Tubulin alpha chain (tuba8l), Danio rerio [Q6TNP9]

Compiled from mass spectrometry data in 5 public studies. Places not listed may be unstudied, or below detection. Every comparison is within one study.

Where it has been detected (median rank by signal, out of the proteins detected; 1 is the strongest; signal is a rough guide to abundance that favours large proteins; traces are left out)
endothelial cells; no. 34 of 2000 (1 study)
embryo; no. 560 of 7700 (1 study)
larval trunk; no. 740 of 5700 (1 study)
atrium; no. 1200 of 5300 (1 study)
ventricle; no. 1200 of 5000 (1 study)
larva; no. 730 of 1300 (1 study)